prfA – Peptide chain release factor 1, Akkermansia muciniphila [B2UL99]

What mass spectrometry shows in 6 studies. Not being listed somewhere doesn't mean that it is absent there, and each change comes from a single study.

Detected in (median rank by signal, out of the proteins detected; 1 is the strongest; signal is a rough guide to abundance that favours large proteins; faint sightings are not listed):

  cultured cells  no. 630 of 1400 (4 studies, 420 to 1000)
  feces (Mus musculus with Bacteroides caecimuris with Akkermansia muciniphila)  no. 1700 of 3900 (1 study)

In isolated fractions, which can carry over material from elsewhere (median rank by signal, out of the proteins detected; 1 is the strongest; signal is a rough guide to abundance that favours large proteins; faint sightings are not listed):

  cultured cells, EV-free supernatant  no. 270 of 1000 (1 study)

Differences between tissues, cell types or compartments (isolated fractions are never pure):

  secreted fractions of Akkermansia muciniphila culture medium | extracellular vesicles vs EV-free supernatant | 27× lower (n=3)